Title: Heme A synthase COX15 (COX15), Saccharomyces cerevisiae

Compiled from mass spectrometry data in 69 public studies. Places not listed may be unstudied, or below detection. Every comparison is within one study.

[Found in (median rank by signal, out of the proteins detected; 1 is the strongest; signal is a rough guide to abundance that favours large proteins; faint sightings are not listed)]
* meiotic cells: rank 720 of 2600 (1 study)
* cultured cells: rank 1400 of 3500 (51 studies, middle half 1100 to 1900)
* colonies: rank 1300 of 2500 (1 study)

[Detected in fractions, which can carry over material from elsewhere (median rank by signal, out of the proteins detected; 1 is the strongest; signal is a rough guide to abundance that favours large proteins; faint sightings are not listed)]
* cultured cells, mitochondria: rank 340 of 2700 (6 studies, 150 to 510)
* cultured cells, 3,000 g pellet: rank 690 of 3900 (1 study)
* cultured cells, vacuolar membrane: rank 580 of 2600 (1 study)
* cultured cells, insoluble fraction: rank 630 of 2800 (1 study)
* cultured cells, 1,000 g pellet: rank 770 of 3900 (1 study)
* cultured cells, chromatin: rank 1000 of 4000 (1 study)
* cultured cells, nucleus: rank 940 of 3300 (1 study)

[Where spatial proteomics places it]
* mitochondrion: yeast cells

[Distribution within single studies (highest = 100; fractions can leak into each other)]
* fractions of cultured cells: carbonate-washed membranes 100, ER membranes, Rtn1 immunoisolation 87, crude membranes 46, whole 28
* fractions of cultured cells: 3,000 g pellet 100, 1,000 g pellet 80, 6,000 g pellet 30

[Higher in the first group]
* 2 h glycerol at 37°C vs glucose, wild type — Saccharomyces cerevisiae BY4741 cells — 2-fold (n=4)
* ethanol vs glucose as carbon source, wild type — Saccharomyces cerevisiae cells — 3.2-fold (n=4)

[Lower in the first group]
* ups1Δ vs wild type — Saccharomyces cerevisiae cells grown in synthetic complete glucose medium — 3.7-fold (n=4)
* Hsf1 depletion with Msn2/Msn4 deletion vs wild type, at 37 °C for 60 min — Saccharomyces cerevisiae cells — 1.6-fold (n=3)
* 2 h recovery vs YPE growth, wild type — Saccharomyces cerevisiae cells — 1.5-fold (n=3)
* 10 h vs 0 h in sporulation medium — diploid SK1 budding yeast cells — 1.5-fold (n=3)
* desiccated and rehydrated soluble fraction vs total lysate — clarified lysate of Saccharomyces cerevisiae BY4742 cells from log-phase culture — quantified only in total lysate (n=3)
* Sam37 S194E,S199E,T201E phosphomimetic mutant vs wild type, both at 37 °C — mitochondria isolated from Saccharomyces cerevisiae YPH499 cells — 1.5-fold (n=4)

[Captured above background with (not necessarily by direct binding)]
* His-Hsc82 pull-down vs untagged strain pull-down — cobalt-affinity pull-downs from UV-irradiated Saccharomyces cerevisiae W303 cells — quantified only in His-Hsc82 WT (n=3)
* His-Hsp90-Bpa pull-down vs untagged strain pull-down — cobalt-affinity pull-downs from UV-irradiated Saccharomyces cerevisiae W303 cells — quantified only in Hsp90-Bpa (n=3)
* Atg11-3GFP pull-down vs GFP alone — anti-GFP pull-downs from phosphate-starved (8 h) Saccharomyces cerevisiae cells — quantified only in Atg11-GFP (n=4)
* Mic60-PA pull-down vs untagged wild-type control — Protein A affinity purifications from Saccharomyces cerevisiae mitochondria — 3.3-fold (n=4)
* Psd1-His vs untagged wild type — Psd1-His containing complexes from mitochondria of Saccharomyces cerevisiae — 5.5-fold (n=4)
* Aim11-HA pull-down vs empty vector — anti-HA immunoprecipitates from isolated mitochondria of Saccharomyces cerevisiae — quantified only in Aim11-HA (n=2)